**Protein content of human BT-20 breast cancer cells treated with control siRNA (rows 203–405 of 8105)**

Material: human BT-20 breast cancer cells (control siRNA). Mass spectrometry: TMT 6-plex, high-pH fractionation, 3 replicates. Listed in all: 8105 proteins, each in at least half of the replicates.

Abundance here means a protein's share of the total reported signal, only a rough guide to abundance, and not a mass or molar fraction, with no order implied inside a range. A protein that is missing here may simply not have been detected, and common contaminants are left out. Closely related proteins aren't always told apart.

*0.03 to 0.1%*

| gene | protein name |
| --- | --- |
| ACLY | ATP-citrate synthase |
| ACOX1 | Peroxisomal acyl-coenzyme A oxidase 1 |
| ACTR3 | Actin-related protein 3 |
| ADAR | Double-stranded RNA-specific adenosine deaminase |
| AIFM1 | Apoptosis-inducing factor 1, mitochondrial |
| AK2 | Adenylate kinase 2, mitochondrial |
| ALDH1A3 | Retinaldehyde dehydrogenase 3 |
| ALDH3A2 | Aldehyde dehydrogenase family 3 member A2 |
| ANXA4 | Annexin A4 |
| ANXA5 | Annexin A5 |
| ARFIP1 | Arfaptin-1 |
| ARPC2 | Actin-related protein 2/3 complex subunit 2 |
| ASPH | Aspartyl/asparaginyl beta-hydroxylase |
| ATL3 | Atlastin-3 |
| BCAP31 | B-cell receptor-associated protein 31 |
| CALD1 | Caldesmon |
| CAND1 | Cullin-associated NEDD8-dissociated protein 1 |
| CAP1 | Adenylyl cyclase-associated protein 1 |
| CAPN1 | Calpain-1 catalytic subunit |
| CAPZB | Capping protein (Actin filament) muscle Z-line, beta, isoform CRA_d |
| CCT4 | T-complex protein 1 subunit delta |
| CCT6A | T-complex protein 1 subunit zeta |
| CENPF | Centromere protein F |
| CFL1 | Cofilin-1 |
| CGN | Cingulin |
| CKAP4 | Cytoskeleton-associated protein 4 |
| CKAP5 | Cytoskeleton-associated protein 5 |
| CLIP1 | CAP-Gly domain-containing linker protein 1 |
| CNP | 2',3'-cyclic-nucleotide 3'-phosphodiesterase |
| COTL1 | Coactosin-like protein |
| CRYBG1 | Beta/gamma crystallin domain-containing protein 1 |
| CS | Citrate synthase, mitochondrial |
| CSDE1 | Cold shock domain-containing protein E1 |
| CTNND1 | Catenin delta-1 |
| CTSD | Cathepsin D |
| CTTN | Src substrate cortactin |
| CUL4B | Cullin-4B |
| DARS1 | Aspartate--tRNA ligase, cytoplasmic |
| DDB1 | DNA damage-binding protein 1 |
| DDX39A | ATP-dependent RNA helicase DDX39A |
| DDX3X | ATP-dependent RNA helicase DDX3X |
| DDX46 | Probable ATP-dependent RNA helicase DDX46 |
| DHRS2 | Dehydrogenase/reductase SDR family member 2, mitochondrial |
| DHX15 | ATP-dependent RNA helicase DHX15 |
| DIAPH1 | Protein diaphanous homolog 1 |
| DLD | Dihydrolipoyl dehydrogenase, mitochondrial |
| EEA1 | Early endosome antigen 1 |
| EEF1A2 | Elongation factor 1-alpha 2 |
| EEF1D | Elongation factor 1-delta |
| EFTUD2 | 116 kDa U5 small nuclear ribonucleoprotein component |
| EIF3A | Eukaryotic translation initiation factor 3 subunit A |
| EIF3B | Eukaryotic translation initiation factor 3 subunit B |
| EIF4A3 | Eukaryotic initiation factor 4A-III |
| EIF4G2 | Eukaryotic translation initiation factor 4 gamma 2 |
| EIF5A | Eukaryotic translation initiation factor 5A-1 |
| EIF5B | Eukaryotic translation initiation factor 5B |
| EPB41L2 | Band 4.1-like protein 2 |
| ERO1A | ERO1-like protein alpha |
| ERP29 | Endoplasmic reticulum resident protein 29 |
| ETFA | Electron transfer flavoprotein subunit alpha, mitochondrial |
| ETFB | Electron transfer flavoprotein subunit beta |
| FAM120A | Constitutive coactivator of PPAR-gamma-like protein 1 |
| FLII | Protein flightless-1 homolog |
| FUS | RNA-binding protein FUS |
| FXR1 | RNA-binding protein FXR1 |
| GDI2 | Rab GDP dissociation inhibitor beta |
| GFM1 | Elongation factor G, mitochondrial |
| GLG1 | Golgi apparatus protein 1 |
| GOLGA4 | Golgin subfamily A member 4 |
| GPD2 | Glycerol-3-phosphate dehydrogenase, mitochondrial |
| GPI | Glucose-6-phosphate isomerase |
| GTF2I | General transcription factor II-I |
| H1-5 | Histone H1.5 |
| H2AC20 | Histone H2A type 2-C |
| H2BC17 | Histone H2B type 1-O |
| H3C1 | Histone H3.1 |
| HADHB | Trifunctional enzyme subunit beta, mitochondrial |
| HDGF | Hepatoma-derived growth factor |
| HK1 | Hexokinase-1 |
| HNRNPAB | Heterogeneous nuclear ribonucleoprotein A/B |
| HNRNPF | Heterogeneous nuclear ribonucleoprotein F |
| HNRNPH1 | Heterogeneous nuclear ribonucleoprotein H |
| HNRNPUL1 | Heterogeneous nuclear ribonucleoprotein U-like protein 1 |
| HNRNPUL2 | Heterogeneous nuclear ribonucleoprotein U-like protein 2 |
| HUWE1 | E3 ubiquitin-protein ligase HUWE1 |
| IARS1 | Isoleucine--tRNA ligase, cytoplasmic |
| IARS2 | Isoleucine--tRNA ligase, mitochondrial |
| ITGAV | Integrin alpha-V |
| ITGB1 | Integrin beta-1 |
| ITGB4 | Integrin beta-4 |
| JUP | Junction plakoglobin |
| KRT19 | Keratin, type I cytoskeletal 19 |
| LAMA5 | Laminin subunit alpha-5 |
| LETM1 | Mitochondrial proton/calcium exchanger protein |
| LMNB2 | Lamin B2, isoform CRA_a |
| MACROH2A1 | Core histone macro-H2A.1 |
| MCM2 | DNA replication licensing factor MCM2 |
| MCM3 | DNA replication licensing factor MCM3 |
| MCM4 | DNA replication licensing factor MCM4 |
| MCM6 | DNA replication licensing factor MCM6 |
| MCM7 | DNA replication licensing factor MCM7 |
| MDH1 | Malate dehydrogenase, cytoplasmic |
| MPRIP | Myosin phosphatase Rho-interacting protein |
| MSN | Moesin |
| MTHFD1 | C-1-tetrahydrofolate synthase, cytoplasmic |
| MVP | Major vault protein |
| MYBBP1A | Myb-binding protein 1A |
| MYL12A | Myosin regulatory light chain 12A |
| MYO18A | Unconventional myosin-XVIIIa |
| NASP | Nuclear autoantigenic sperm protein |
| NCKAP1 | Nck-associated protein 1 |
| NIPBL | Nipped-B-like protein |
| NIPSNAP2 | Protein NipSnap homolog 2 |
| NSF | Vesicle-fusing ATPase |
| NSUN2 | RNA cytosine C(5)-methyltransferase NSUN2 |
| NUP153 | Nuclear pore complex protein Nup153 |
| NUP210 | Nuclear pore membrane glycoprotein 210 |
| NUP93 | Nuclear pore complex protein Nup93 |
| OGDH | 2-oxoglutarate dehydrogenase complex component E1 |
| OLA1 | Obg-like ATPase 1 |
| OPA1 | Dynamin-like GTPase OPA1, mitochondrial |
| OXCT1 | Succinyl-CoA:3-ketoacid coenzyme A transferase 1, mitochondrial |
| PA2G4 | Proliferation-associated protein 2G4 |
| PAICS | Bifunctional phosphoribosylaminoimidazole carboxylase/phosphoribosylaminoimidazole succinocarboxamide synthetase |
| PDIA6 | Protein disulfide-isomerase A6 |
| PDS5B | Sister chromatid cohesion protein PDS5 homolog B |
| PFKP | ATP-dependent 6-phosphofructokinase, platelet type |
| PFN1 | Profilin-1 |
| PGD | 6-phosphogluconate dehydrogenase, decarboxylating |
| PHB1 | Prohibitin 1 |
| PRDX6 | Peroxiredoxin-6 |
| PREP | Prolyl endopeptidase |
| PRKCSH | Glucosidase 2 subunit beta |
| PRPF40A | Pre-mRNA-processing factor 40 homolog A |
| PSMA5 | Proteasome subunit alpha type-5 |
| PSMC3 | 26S proteasome regulatory subunit 6A |
| PSMD2 | 26S proteasome non-ATPase regulatory subunit 2 |
| PSME1 | Proteasome activator complex subunit 1 |
| PTPN1 | Tyrosine-protein phosphatase non-receptor type 1 |
| QARS1 | Glutamine--tRNA ligase |
| RAB10 | Ras-related protein Rab-10 |
| RACK1 | Small ribosomal subunit protein RACK1 |
| RAI14 | Ankycorbin |
| RALY | RNA-binding protein Raly |
| RAN | GTP-binding nuclear protein Ran |
| RARS1 | Arginine--tRNA ligase, cytoplasmic |
| RCN1 | Reticulocalbin-1 |
| RDX | Radixin |
| RPL10A | Large ribosomal subunit protein uL1 |
| RPL17 | Large ribosomal subunit protein uL22 |
| RPL23A | Large ribosomal subunit protein uL23 |
| RPL3 | Large ribosomal subunit protein uL3 |
| RPL4 | Large ribosomal subunit protein uL4 |
| RPL5 | Large ribosomal subunit protein uL18 |
| RPL6 | Large ribosomal subunit protein eL6 |
| RPL7 | Large ribosomal subunit protein uL30 |
| RPN2 | Dolichyl-diphosphooligosaccharide--protein glycosyltransferase subunit 2 |
| RPS10 | Small ribosomal subunit protein eS10 |
| RPS19 | Small ribosomal subunit protein eS19 |
| RPS2 | Small ribosomal subunit protein uS5 |
| RPS4X | Small ribosomal subunit protein eS4, X isoform |
| RPS6 | Small ribosomal subunit protein eS6 |
| RPS8 | Small ribosomal subunit protein eS8 |
| RSL1D1 | Ribosomal L1 domain-containing protein 1 |
| RTN4 | Reticulon-4 |
| RUVBL2 | RuvB-like 2 |
| SAFB | Scaffold attachment factor B1 |
| SARS | Serine--tRNA ligase, cytoplasmic |
| SEPTIN9 | Septin-9 |
| SERPINH1 | Serpin H1 |
| SF3A1 | Splicing factor 3A subunit 1 |
| SF3B2 | Splicing factor 3B subunit 2 |
| SFN | 14-3-3 protein sigma |
| SLC25A24 | Mitochondrial adenyl nucleotide antiporter SLC25A24 |
| SLC25A5 | ADP/ATP translocase 2 |
| SMARCA5 | SWI/SNF-related matrix-associated actin-dependent regulator of chromatin subfamily A member 5 |
| SMC3 | Structural maintenance of chromosomes protein 3 |
| SMC4 | Structural maintenance of chromosomes protein 4 |
| SRRT | Serrate RNA effector molecule homolog |
| SRSF1 | Serine/arginine-rich-splicing factor 1 |
| SVIL | Supervillin |
| TAGLN2 | Transgelin-2 |
| TCOF1 | Treacle protein |
| THRAP3 | Thyroid hormone receptor-associated protein 3 |
| TOMM40 | Mitochondrial import receptor subunit TOM40 homolog |
| TOMM70 | Mitochondrial import receptor subunit TOM70 |
| TP53BP1 | TP53-binding protein 1 |
| TPT1 | Translationally-controlled tumor protein |
| TRAP1 | Heat shock protein 75 kDa, mitochondrial |
| TRIP11 | Thyroid receptor-interacting protein 11 |
| TUBA1A | Tubulin alpha-1A chain |
| TUBB | Tubulin beta chain |
| TXNDC5 | Thioredoxin domain-containing protein 5 |
| TXNRD1 | Thioredoxin reductase 1, cytoplasmic |
| UBR4 | E3 ubiquitin-protein ligase UBR4 |
| UPF1 | Regulator of nonsense transcripts 1 |
| USP5 | Ubiquitin carboxyl-terminal hydrolase 5 |
| USP9X | Ubiquitin carboxyl-terminal hydrolase 9X |
| VAPA | Vesicle-associated membrane protein-associated protein A |
| VARS1 | Valine--tRNA ligase |
| VDAC2 | Non-selective voltage-gated ion channel VDAC2 |
| XPO1 | Exportin-1 |
| ZNF638 | Zinc finger protein 638 |